Title: Protein abundance in control human acute myeloid leukemia cells (1 to 405 of 5672)

Human acute myeloid leukemia (AML) cells were profiled by TMT-labelled, fractionated shotgun proteomics as the unperturbed control in a study of ARHGAP45. ARHGAP45 (also called HMHA1) is a GTPase-activating protein for Rho-family GTPases that is expressed mainly in blood cells, and the study reports it as a leukemia-specific dependency. This page ranks proteins in the control cells, without ARHGAP45 knockout.

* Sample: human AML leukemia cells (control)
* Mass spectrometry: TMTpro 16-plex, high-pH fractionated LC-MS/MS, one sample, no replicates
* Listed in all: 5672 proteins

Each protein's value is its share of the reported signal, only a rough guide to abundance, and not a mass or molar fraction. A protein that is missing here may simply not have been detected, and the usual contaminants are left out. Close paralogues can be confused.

rank,symbol,protein,abundance (ppm)
1,AHNAK,Neuroblast differentiation-associated protein AHNAK,4500
2,HSPD1,"60 kDa heat shock protein, mitochondrial",4500
3,ENO1,Alpha-enolase,4100
4,MYH9,Myosin-9,4000
5,HSP90AB1,"Heat shock protein 90kDa alpha (Cytosolic), class B member 1, isoform CRA_a",3700
6,EEF2,Elongation factor 2,3400
7,GAPDH,Glyceraldehyde-3-phosphate dehydrogenase,3100
8,PRKDC,DNA-dependent protein kinase catalytic subunit,3000
9,ACTB,"Actin, cytoplasmic 1",3000
10,A0A384NYT8,Tubulin beta chain,2600
11,EEF1A1,Elongation factor 1-alpha,2600
12,LCP1,Plastin-2,2500
13,LRPPRC,"Leucine-rich PPR motif-containing protein, mitochondrial",2300
14,DYNC1H1,Cytoplasmic dynein 1 heavy chain 1,2300
15,FASN,Fatty acid synthase,2200
16,TLN1,Talin-1,2200
17,HEL-S-100n,T-complex protein 1 subunit beta,2200
18,PLEC,Plectin,2100
19,FLNA,Filamin-A,2100
20,CCT8,T-complex protein 1 subunit theta,2100
21,CLTC,Clathrin heavy chain,2100
22,PFN1,Profilin-1,2000
23,GCN1,Stalled ribosome sensor GCN1,2000
24,HNRNPU,Heterogeneous nuclear ribonucleoprotein U,2000
25,HEL-S-68p,Phosphoglycerate kinase,2000
26,EPRS1,Bifunctional glutamate/proline--tRNA ligase,1900
27,HEL-S-30,Pyruvate kinase,1900
28,FLNB,Filamin-B,1900
29,SNRNP200,U5 small nuclear ribonucleoprotein 200 kDa helicase,1800
30,DDX21,Nucleolar RNA helicase 2,1700
31,ACTN4,Actinin alpha 4 isoform 1,1700
32,MDH2,Malate dehydrogenase,1700
33,MSN,Moesin,1700
34,PPIA,Peptidyl-prolyl cis-trans isomerase A,1600
35,B7Z4V2,"Stress-70 protein, mitochondrial",1600
36,RANBP2,E3 SUMO-protein ligase RanBP2,1600
37,HEL-S-271,ATP synthase subunit beta,1500
38,HEL-S-99n,Calreticulin,1500
39,P4HB,Protein disulfide-isomerase,1500
40,HEL-S-87p,Fructose-bisphosphate aldolase,1500
41,ATP5F1A,"ATP synthase F(1) complex subunit alpha, mitochondrial",1500
42,TPR,Nucleoprotein TPR,1500
43,HSPH1,Heat shock protein 105 kDa,1500
44,IQGAP1,IQ motif containing GTPase activating protein 1,1400
45,SMC3,Structural maintenance of chromosomes protein,1400
46,SPTAN1,"Spectrin alpha chain, non-erythrocytic 1",1400
47,TOP2B,DNA topoisomerase 2-beta,1300
48,MKI67,Proliferation marker protein Ki-67,1300
49,A8K7F6,RNA helicase,1300
50,DHX9,ATP-dependent RNA helicase A,1300
51,HEL-S-89n,78 kDa glucose-regulated protein,1300
52,PYGL,"Glycogen phosphorylase, liver form",1300
53,LARS1,Leucine--tRNA ligase,1300
54,HSP90B1,Endoplasmin,1300
55,MTHFD1,"C-1-tetrahydrofolate synthase, cytoplasmic",1300
56,Q53GX7,Threonine--tRNA ligase,1300
57,LMNB1,Lamin-B1,1300
58,MDN1,Midasin,1300
59,TCP1,T-complex protein 1 subunit alpha,1200
60,H2BC21,Histone H2B type 2-E,1200
61,PDCD11,Protein RRP5 homolog,1200
62,AK2,"Adenylate kinase 2, mitochondrial",1200
63,VCP,Transitional endoplasmic reticulum ATPase,1200
64,GART,Trifunctional purine biosynthetic protein adenosine-3,1200
65,SYNCRIP,Heterogeneous nuclear ribonucleoprotein Q,1200
66,AARS1,"Alanine--tRNA ligase, cytoplasmic",1200
67,PARP1,Poly [ADP-ribose] polymerase 1,1200
68,XRCC5,X-ray repair cross-complementing protein 5,1200
69,HIST1H4J,Histone H4,1200
70,PRPF8,Pre-mRNA-processing-splicing factor 8,1200
71,SPTBN1,Spectrin beta chain,1200
72,TPP2,Tripeptidyl-peptidase 2,1200
73,HADHA,Enoyl-CoA hydratase,1200
74,COPA,Coatomer subunit alpha,1100
75,ACLY,ATP-citrate synthase,1100
76,B2R9K8,"cDNA, FLJ94440, highly similar to Homo sapiens chaperonin containing TCP1, subunit 6A (zeta 1)(CCT6A), mRNA",1100
77,HDLBP,"High density lipoprotein binding protein (Vigilin), isoform CRA_a",1100
78,GARS1,Glycine--tRNA ligase,1100
79,Q9BU08,T-complex protein 1 subunit epsilon,1100
80,HSPA4,Heat shock 70 kDa protein 4,1100
81,PGAM1,Phosphoglycerate mutase,1100
82,B2R5U1,Staphylococcal nuclease domain-containing protein,1100
83,XRCC6,X-ray repair cross-complementing protein 6,1100
84,CCT7,T-complex protein 1 subunit eta,1100
85,ERP70,Protein disulfide-isomerase A4,1100
86,HNRNPD,Heterogeneous nuclear ribonucleoprotein D0,1100
87,HNRNPM,Heterogeneous nuclear ribonucleoprotein M,1100
88,LDHB,L-lactate dehydrogenase,1100
89,PRDX1,Peroxiredoxin-1,1000
90,CKAP5,Cytoskeleton-associated protein 5,1000
91,NCL,Nucleolin,1000
92,ARF1,ADP-ribosylation factor,1000
93,CAP1,Adenylyl cyclase-associated protein,990
94,A8K690,Stress-induced-phosphoprotein 1,990
95,A0A384N6C7,Epididymis secretory sperm binding protein,990
96,KTN1,"Kinectin 1 (Kinesin receptor), isoform CRA_a",980
97,HNRNPDL,Heterogeneous nuclear ribonucleoprotein D-like,980
98,HEL-S-49,Triosephosphate isomerase,980
99,ILF3,Interleukin enhancer-binding factor 3,980
100,HEL113,Vimentin,980
101,MACF1,"Microtubule-actin cross-linking factor 1, isoforms 6/7",980
102,USP7,Ubiquitin carboxyl-terminal hydrolase 7,970
103,PA2G4,"Proliferation-associated 2G4, 38kDa, isoform CRA_a",970
104,CAD,Multifunctional protein CAD,970
105,B4DLV7,Rab GDP dissociation inhibitor,960
106,SMC1L1,Structural maintenance of chromosomes protein,950
107,MCM4,DNA replication licensing factor MCM4,950
108,B3KX19,116 kDa U5 small nuclear ribonucleoprotein component,950
109,KIF5B,Kinesin-1 heavy chain,940
110,TUBA1C,Tubulin alpha chain,940
111,TALDO1,Transaldolase,940
112,HNRNPC,Heterogeneous nuclear ribonucleoproteins C1/C2,930
113,YARS,Tyrosine--tRNA ligase,930
114,ANXA4,Annexin A4,930
115,HEL2,Epididymis luminal protein 2,930
116,HMGB1,High mobility group protein B1,930
117,B7Z6F7,"cDNA FLJ61705, highly similar to Symplekin",920
118,NPM1,Nucleophosmin,910
119,TUBB2C,Tubulin beta chain,910
120,DIAPH1,Protein diaphanous homolog 1,910
121,B2RDE1,"cDNA, FLJ96568, highly similar to Homo sapiens tropomyosin 3 (TPM3), mRNA",910
122,MCM2,DNA replication licensing factor MCM2,910
123,MCM3,DNA replication licensing factor MCM3,900
124,PSAT1,Phosphoserine aminotransferase,900
125,DHX15,ATP-dependent RNA helicase DHX15,900
126,HEATR1,HEAT repeat-containing protein 1,900
127,eIF3a,Eukaryotic translation initiation factor 3 subunit A,890
128,EIF5B,Eukaryotic translation initiation factor 5B,890
129,RRBP1,p180/ribosome receptor,890
130,SMC2,Structural maintenance of chromosomes protein 2,880
131,MCM6,DNA replication licensing factor MCM6,880
132,ATP1A1,Sodium/potassium-transporting ATPase subunit alpha-1,870
133,DDX17,RNA helicase,870
134,UBR4,E3 ubiquitin-protein ligase UBR4,870
135,CES1,Liver carboxylesterase 1,870
136,XPO1,Exportin-1,860
137,MTREX,Exosome RNA helicase MTR4,850
138,NUDC,Nuclear migration protein nudC,850
139,PHGDH,D-3-phosphoglycerate dehydrogenase,850
140,SSB,Autoantigen La,850
141,LONP1,"Lon protease homolog, mitochondrial",850
142,SMC4,Structural maintenance of chromosomes protein 4,850
143,RANBP5,"RAN binding protein 5, isoform CRA_d",850
144,RPS4X,40S ribosomal protein S4,840
145,DNMT1,DNA (cytosine-5)-methyltransferase 1,840
146,RACK1,Small ribosomal subunit protein RACK1,840
147,GLUD1,"Glutamate dehydrogenase 1, mitochondrial",840
148,GSTP1,Glutathione S-transferase P,830
149,PCNA,Proliferating cell nuclear antigen,830
150,UBA1,Ubiquitin-like modifier-activating enzyme 1,830
151,UTP20,Small subunit processome component 20 homolog,830
152,SHMT2,"Serine hydroxymethyltransferase, mitochondrial",830
153,DDB1,DNA damage-binding protein 1,830
154,NNT,"NAD(P) transhydrogenase, mitochondrial",820
155,TAGLN2,Transgelin-2,820
156,B3KQT9,Protein disulfide-isomerase,820
157,PCBP1,Poly(rC)-binding protein 1,820
158,Q59H77,T-complex protein 1 subunit gamma,810
159,FH,"Fumarate hydratase, mitochondrial",810
160,CHD4,DNA helicase,810
161,A0A1U9X8Y4,Chloride intracellular channel protein,800
162,ALDH18A1,Delta-1-pyrroline-5-carboxylate synthase,800
163,NUP205,Nuclear pore complex protein Nup205,800
164,GPI,Glucose-6-phosphate isomerase,800
165,IMPDH,Inosine-5'-monophosphate dehydrogenase,800
166,IARS1,"Isoleucine--tRNA ligase, cytoplasmic",790
167,HUWE1,HECT-type E3 ubiquitin transferase,790
168,ASCC3,Activating signal cointegrator 1 complex subunit 3,790
169,CNOT1,CCR4-NOT transcription complex subunit 1,780
170,RPSA,40S ribosomal protein SA,780
171,KPNB1,Importin subunit beta-1,780
172,COPB1,Coatomer subunit beta,780
173,B4DDF7,"cDNA FLJ53296, highly similar to Serine/threonine-protein phosphatase 2A 65 kDa regulatory subunit A alpha isoform",770
174,IGF2R,Cation-independent mannose-6-phosphate receptor,770
175,CCT4,T-complex protein 1 subunit delta,770
176,TRIM28,Transcription intermediary factor 1-beta,770
177,ALDH2,"Aldehyde dehydrogenase 2 family (Mitochondrial), isoform CRA_c",770
178,RPLP0,Large ribosomal subunit protein uL10,770
179,MYBBP1A,Myb-binding protein 1A,760
180,COPG1,Coatomer subunit gamma-1,750
181,NSUN2,RNA cytosine C(5)-methyltransferase NSUN2,750
182,POLR2A,DNA-directed RNA polymerase II subunit RPB1,750
183,ATIC,Bifunctional purine biosynthesis protein ATIC,750
184,B4DSI9,"cDNA FLJ56483, highly similar to Eukaryotic translation initiation factor 4 gamma 1",740
185,NUMA1,Nuclear mitotic apparatus protein 1,740
186,TFRC,Transferrin receptor protein 1,730
187,PRDX3,"Thioredoxin-dependent peroxide reductase, mitochondrial",730
188,EIF3S9,Eukaryotic translation initiation factor 3 subunit B,730
189,DOCK2,Dedicator of cytokinesis protein 2,730
190,GEMIN5,GEMIN5 protein,730
191,RPN1,Dolichyl-diphosphooligosaccharide--protein glycosyltransferase subunit 1,730
192,VCL,Vinculin,720
193,LARP1,La-related protein 1,720
194,HNRNPAB,Heterogeneous nuclear ribonucleoprotein A/B,720
195,LRRFIP1,Leucine-rich repeat flightless-interacting protein 1,720
196,DDX1,ATP-dependent RNA helicase DDX1,710
197,DDX46,Probable ATP-dependent RNA helicase DDX46,710
198,ATP2A2,P-type Ca(2+) transporter,710
199,DPYSL2,Dihydropyrimidinase-related protein 2,710
200,A0A140VJK6,GMP synthase (glutamine-hydrolyzing),710
201,HNRNPK,Heterogeneous nuclear ribonucleoprotein K,710
202,A0A1U9X9A1,Valine--tRNA ligase,710
203,NAT10,RNA cytidine acetyltransferase,700
204,B4DH52,"cDNA FLJ55916, highly similar to General transcription factor II-I",700
205,NONO,Non-POU domain-containing octamer-binding protein,700
206,RPL32,60S ribosomal protein L32,700
207,EPB41L2,Band 4.1-like protein 2,700
208,HEL-215,Prohibitin,700
209,ARCN1,Coatomer subunit delta,700
210,SMCHD1,Structural maintenance of chromosomes flexible hinge domain-containing protein 1,700
211,LDHA,L-lactate dehydrogenase A chain,690
212,DRIP4,Dopamine receptor interacting protein 4,690
213,LAP3,Cytosol aminopeptidase,690
214,ACO2,"Aconitate hydratase, mitochondrial",690
215,SF3A1,"Splicing factor 3a, subunit 1, 120kDa, isoform CRA_a",690
216,B3KMR5,"cDNA FLJ12434 fis, clone NT2RM1000037, highly similar to Homo sapiens KIAA0690 protein",680
217,RARS1,"Arginine--tRNA ligase, cytoplasmic",680
218,RIF1,Telomere-associated protein RIF1,680
219,PFKP,"ATP-dependent 6-phosphofructokinase, platelet type",670
220,RPL23A,Large ribosomal subunit protein uL23,670
221,DDX5,Probable ATP-dependent RNA helicase DDX5,670
222,RUVBL1,RuvB-like helicase,670
223,A0A384P5T6,Epididymis secretory sperm binding protein,670
224,DOCK8,"Dedicator of cytokinesis 8, isoform CRA_a",670
225,NUP98,Nuclear pore complex protein Nup98-Nup96,660
226,KARS1,Lysine--tRNA ligase,660
227,EIF3C,Eukaryotic translation initiation factor 3 subunit C,660
228,EEA1,Early endosome antigen 1,660
229,COPB2,Coatomer subunit beta',660
230,XPOT,Exportin-T,660
231,GTPBP4,GTP-binding protein 4,660
232,PSMC3,26S proteasome regulatory subunit 6A,660
233,MTHFD1L,Formate--tetrahydrofolate ligase,660
234,YWHAZ,Epididymis luminal protein 4,660
235,GSPT1,Eukaryotic peptide chain release factor GTP-binding subunit ERF3A,660
236,NAA15,"N-alpha-acetyltransferase 15, NatA auxiliary subunit",660
237,ABCF2,"ATP-binding cassette, sub-family F (GCN20), member 2",650
238,ECPAS,Proteasome adapter and scaffold protein ECM29,650
239,ERP29,Endoplasmic reticulum resident protein 29,650
240,Q53GL5,Isocitrate dehydrogenase (NADP(+)),650
241,PSMD2,26S proteasome non-ATPase regulatory subunit 2,650
242,CANX,Calnexin,650
243,TOP2A,DNA topoisomerase 2-alpha,650
244,MVP,Major vault protein,650
245,SF3B3,Splicing factor 3B subunit 3,650
246,CUL4A,Cullin-4A,650
247,PTPRC,Receptor-type tyrosine-protein phosphatase C,650
248,PSMD11,26S proteasome non-ATPase regulatory subunit 11,650
249,NOP56,Nucleolar protein 56,640
250,PNPT1,"Polyribonucleotide nucleotidyltransferase 1, mitochondrial",640
251,PTBP1,Polypyrimidine tract-binding protein 1,640
252,NME1-NME2,Nucleoside diphosphate kinase,640
253,IDE,Insulin-degrading enzyme,640
254,SMARCC1,"SWI/SNF related, matrix associated, actin dependent regulator of chromatin, subfamily c, member 1",640
255,FKBP4,Peptidyl-prolyl cis-trans isomerase FKBP4,640
256,H3BNC9,40S ribosomal protein S17,640
257,RPL23,Large ribosomal subunit protein uL14,630
258,RPL3,Large ribosomal subunit protein uL3,630
259,TXN,Thioredoxin,630
260,RPL7,Large ribosomal subunit protein uL30,630
261,RANGAP1,"Ran GTPase activating protein 1, isoform CRA_d",630
262,VPS13C,Intermembrane lipid transfer protein VPS13C,630
263,PTPN6,Tyrosine-protein phosphatase non-receptor type 6,620
264,NOMO2,BOS complex subunit NOMO2,620
265,PABPC1,Polyadenylate-binding protein,620
266,HSPA1B,Heat shock 70 kDa protein 1B,620
267,FERMT3,Fermitin family homolog 3,610
268,PRRC2C,Protein PRRC2C,610
269,GANAB,Neutral alpha-glucosidase AB,610
270,PDS5A,Sister chromatid cohesion protein PDS5 homolog A,610
271,NUP153,"Nucleoporin 153kDa, isoform CRA_a",610
272,KHDRBS1,"KH domain-containing, RNA-binding, signal transduction-associated protein 1",610
273,NPEPPS,Aminopeptidase,610
274,ALDH1L2,10-formyltetrahydrofolate dehydrogenase,610
275,NUP133,Nuclear pore complex protein Nup133,610
276,RPL10,60S ribosomal protein L10,600
277,KHSRP,Far upstream element-binding protein 2,600
278,HCFC1,Host cell factor 1,600
279,MATR3,Matrin-3,600
280,CSDE1,"Cold shock domain containing E1, RNA-binding, isoform CRA_a",600
281,A0A1L1UHR1,Voltage-dependent anion-selective channel protein 1,600
282,CAND1,Cullin-associated NEDD8-dissociated protein 1,600
283,FACL4,Acyl-CoA synthetase 4,600
284,Q53FG5,DNA replication licensing factor MCM5,600
285,ARPC2,Actin-related protein 2/3 complex subunit 2,600
286,HEL-S-39,Peptidyl-prolyl cis-trans isomerase,600
287,RPA1,Replication protein A 70 kDa DNA-binding subunit,590
288,VPS35,Vacuolar protein sorting-associated protein 35,590
289,HNRNPA3,Heterogeneous nuclear ribonucleoprotein A3,590
290,UGGT1,UDP-glucose:glycoprotein glucosyltransferase 1,590
291,CAPRIN1,Caprin-1,590
292,CUL3,Cullin-3,590
293,MARS1,"Methionine--tRNA ligase, cytoplasmic",590
294,SF3B1,Splicing factor 3B subunit 1,590
295,AHCY,Adenosylhomocysteinase,590
296,PSMD3,26S proteasome non-ATPase regulatory subunit 3,590
297,ABCF1,ATP-binding cassette sub-family F member 1,590
298,AP1B1,AP-1 complex subunit beta-1,580
299,IMMT,MICOS complex subunit MIC60,580
300,HEL-S-128m,Peroxiredoxin-6,580
301,HNRNPA2B1,Heterogeneous nuclear ribonucleoproteins A2/B1,580
302,USO1,General vesicular transport factor p115,580
303,RBMX,"RNA-binding motif protein, X chromosome",580
304,UGP2,UTP--glucose-1-phosphate uridylyltransferase,580
305,RPL18A,60S ribosomal protein L18a,580
306,RPS3,Small ribosomal subunit protein uS3,580
307,IARS2,"Isoleucine--tRNA ligase, mitochondrial",580
308,MAP4,Microtubule-associated protein,570
309,CS,Citrate synthase,570
310,IDH1,Isocitrate dehydrogenase [NADP] cytoplasmic,570
311,PSMC5,26S proteasome regulatory subunit 8,570
312,PAPOLA,Poly(A) polymerase,570
313,PAK2,Serine/threonine-protein kinase PAK 2,570
314,CLPX,"ClpX caseinolytic peptidase X homolog (E. coli), isoform CRA_a",570
315,TNPO1,Transportin-1,570
316,DNAJC7,DnaJ homolog subfamily C member 7,560
317,ARHGDIB,"Rho GDP dissociation inhibitor (GDI) beta, isoform CRA_a",560
318,Q8TAS0,ATP synthase subunit gamma,560
319,B2R659,"cDNA, FLJ92803, highly similar to Homo sapiens hydroxysteroid (17-beta) dehydrogenase 4 (HSD17B4), mRNA",560
320,SH3KBP1,SH3 domain-containing kinase-binding protein 1,560
321,NCAPD2,Condensin complex subunit 1,550
322,AHCTF1,Protein ELYS,550
323,CLIC4,Chloride intracellular channel protein,550
324,CCAR2,Cell cycle and apoptosis regulator protein 2,550
325,B4E2U0,"6-phosphogluconate dehydrogenase, decarboxylating",550
326,C1QBP,"Complement component 1 Q subcomponent-binding protein, mitochondrial",550
327,HEL-S-67p,Protein deglycase,550
328,B4DFL1,Dihydrolipoyl dehydrogenase,550
329,CARS1,"Cysteine--tRNA ligase, cytoplasmic",550
330,RPS6,40S ribosomal protein S6,550
331,NASP,Nuclear autoantigenic sperm protein,550
332,SMARCA4,SWI/SNF-related matrix-associated actin-dependent regulator of chromatin subfamily A member 4,550
333,RPS3A,Small ribosomal subunit protein eS1,550
334,NARS1,"Asparagine--tRNA ligase, cytoplasmic",540
335,RPL5,60S ribosomal protein L5,540
336,SAMHD1,Deoxynucleoside triphosphate triphosphohydrolase SAMHD1,540
337,SLC3A2,4F2 cell-surface antigen heavy chain,540
338,RTCB,RNA-splicing ligase RtcB homolog,540
339,SUPT6H,Transcription elongation factor SPT6,540
340,SIN3A,Paired amphipathic helix protein Sin3a,540
341,ACADVL,"Very long-chain specific acyl-CoA dehydrogenase, mitochondrial",540
342,ATXN10,Ataxin-10,540
343,A0A384NKW7,Exportin-2,540
344,PFKL,"ATP-dependent 6-phosphofructokinase, liver type",530
345,HNRNPH1,Heterogeneous nuclear ribonucleoprotein H,530
346,DNM2,Dynamin-2,530
347,GOLGA3,Golgin subfamily A member 3,530
348,Q8N7G1,Purine nucleoside phosphorylase,530
349,KDM1A,Lysine-specific histone demethylase 1A,530
350,HARS1,"Histidine--tRNA ligase, cytoplasmic",530
351,ATP13A1,Endoplasmic reticulum transmembrane helix translocase,530
352,A0A1U9XBE0,Mediator of DNA damage checkpoint protein 1,530
353,IKBKAP,Elongator complex protein 1,530
354,A8K586,AP-3 complex subunit beta,530
355,XPO5,Exportin-5,530
356,NOP58,Nucleolar protein 58,530
357,ANXA2,Annexin A2,530
358,KIF11,Kinesin-like protein KIF11,520
359,TMPO,"Lamina-associated polypeptide 2, isoform alpha",520
360,SRRT,Serrate RNA effector molecule homolog,520
361,RAN,GTP-binding nuclear protein Ran,520
362,TUFM,Elongation factor Tu,520
363,LETM1,Mitochondrial proton/calcium exchanger protein,520
364,EXOSC10,Exosome complex component 10,520
365,TUBA1A,Tubulin alpha-1A chain,520
366,RPL10A,Large ribosomal subunit protein uL1,520
367,ERAP1,Endoplasmic reticulum aminopeptidase 1,520
368,RNPEP,Aminopeptidase B,520
369,CORO1A,Coronin,520
370,SERBP1,SERPINE1 mRNA-binding protein 1,520
371,UBAP2L,Ubiquitin-associated protein 2-like,520
372,OLA1,Obg-like ATPase 1,520
373,ASNS,Asparagine synthetase [glutamine-hydrolyzing],520
374,B4DZF2,"cDNA FLJ59571, highly similar to Eukaryotic translation initiation factor 4gamma 2",520
375,HEL-S-21,Glutathione S-transferase omega,520
376,FAM62A,"Family with sequence similarity 62 (C2 domain containing), member A, isoform CRA_b",520
377,VAV1,Proto-oncogene vav,520
378,RPL30,60S ribosomal protein L30,520
379,ITPA,Epididymis secretory sperm binding protein,520
380,PLAA,Phospholipase A-2-activating protein,510
381,TIMM44,Mitochondrial import inner membrane translocase subunit TIM44,510
382,SLK,STE20-like serine/threonine-protein kinase,510
383,PSMD13,26S proteasome non-ATPase regulatory subunit 13,510
384,RCC2,Epididymis secretory sperm binding protein,510
385,PLIN3,Perilipin-3,510
386,SART3,Squamous cell carcinoma antigen recognized by T-cells 3,510
387,PLCG2,"1-phosphatidylinositol 4,5-bisphosphate phosphodiesterase gamma-2",510
388,MTDH,"Metadherin, isoform CRA_a",510
389,HTATSF1,17S U2 SnRNP complex component HTATSF1,500
390,FSCN1,Fascin,500
391,Q53HS0,Glutamine--tRNA ligase,500
392,OGT,UDP-N-acetylglucosamine--peptide N-acetylglucosaminyltransferase 110 kDa subunit,500
393,DDX3X,ATP-dependent RNA helicase DDX3X,500
394,PSMC6,26S proteasome regulatory subunit 10B,500
395,RPS12,Small ribosomal subunit protein eS12,500
396,HSPB1,Heat shock protein beta-1,500
397,BTAF1,TATA-binding protein-associated factor 172,500
398,LRRC59,Leucine-rich repeat-containing protein 59,500
399,ILF2,Interleukin enhancer-binding factor 2,500
400,VRK1,Serine/threonine-protein kinase VRK1,500
401,TOP1,DNA topoisomerase 1,500
402,RUVBL2,RuvB-like 2,500
403,B2R791,U4/U6 small nuclear ribonucleoprotein Prp3,490
404,DPP3,Dipeptidyl peptidase 3,490
405,A0A384NPW1,Epididymis secretory sperm binding protein,490

Glycolytic enzymes (ENO1, GAPDH, phosphoglycerate kinase, pyruvate kinase, aldolase), chaperones (HSPD1, HSP90AB1, CCT subunits) and translation factors (EEF2, EEF1A1) rank near the top, as expected for a proliferating cell line. The leukocyte-specific actin bundler plastin-2 (LCP1) and the proliferation marker Ki-67 are also high. Very large proteins such as AHNAK, PRKDC, dynein heavy chain and plectin rank high, which partly reflects their many detectable peptides.